== PF3D7_0706700 DNA mismatch repair protein MSH2, putative in Plasmodium falciparum ==

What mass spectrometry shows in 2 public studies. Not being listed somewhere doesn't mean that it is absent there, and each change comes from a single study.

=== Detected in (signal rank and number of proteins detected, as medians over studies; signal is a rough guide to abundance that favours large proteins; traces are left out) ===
  stage V gametocytes: #640 of 2300 (1 study)
  cultured cells: #2800 of 4100 (1 study)
  gametocytes: #3200 of 4700 (1 study)

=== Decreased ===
  GID1 knockout vs wild type [Plasmodium falciparum parasites in cultured human red blood cells, whole cell lysate]: 2.9-fold (n=5)
  GID2 knockout vs wild type [Plasmodium falciparum parasites in cultured human red blood cells, whole cell lysate]: 4.6-fold (n=5)
  GD1 knockout vs wild type, day 3 [Plasmodium falciparum gametocytes in cultured human red blood cells]: 2-fold (n=5)
  GD1 knockout vs wild type, day 5 [Plasmodium falciparum gametocytes in cultured human red blood cells]: 1.9-fold (n=5)
  DPL deletion vs wild type, day 6 [Plasmodium falciparum IGP2 gametocytes in cultured human red blood cells]: 2.3-fold (n=4)
  DPL deletion vs wild type, day 9 [Plasmodium falciparum IGP2 gametocytes in cultured human red blood cells]: 3.1-fold (n=4)
  DPL deletion vs wild type, day 12 [Plasmodium falciparum IGP2 gametocytes in cultured human red blood cells]: 5.6-fold (n=4)